**non-specific serine/threonine protein kinase (taok2a) in Danio rerio**

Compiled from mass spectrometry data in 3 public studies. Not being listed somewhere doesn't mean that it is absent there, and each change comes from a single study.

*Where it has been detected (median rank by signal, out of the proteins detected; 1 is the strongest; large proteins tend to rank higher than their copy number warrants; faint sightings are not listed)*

PAC2 cells: no. 2300 of 6400 (1 study)
embryo: no. 2800 of 7700 (1 study)
larval trunk: no. 3600 of 6800 (1 study)